**SMN Survival motor neuron protein in Gallus gallus**

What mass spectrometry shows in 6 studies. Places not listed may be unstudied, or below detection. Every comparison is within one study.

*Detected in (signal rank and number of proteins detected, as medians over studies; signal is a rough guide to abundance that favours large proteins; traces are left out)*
  midbrain — rank 860 of 5800 (1 study)
  chondrogenic micromass culture — rank 1900 of 5900 (1 study)
  brain — rank 2400 of 6300 (1 study)
  DT40 cells — rank 3100 of 5100 (2 studies, 2800 to 3300)

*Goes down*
  day 6 vs day 1 of chondrogenic culture [chondrogenic micromass cultures from chicken embryonic limb bud chondroprogenitor cells]: 3.8-fold (n=3)

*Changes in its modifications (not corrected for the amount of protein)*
  S14 phosphorylation (Q98SU9): 4 h incubation at 37.8 °C vs diapause [chicken embryos (blastoderm)]: 1.7-fold higher (n=3)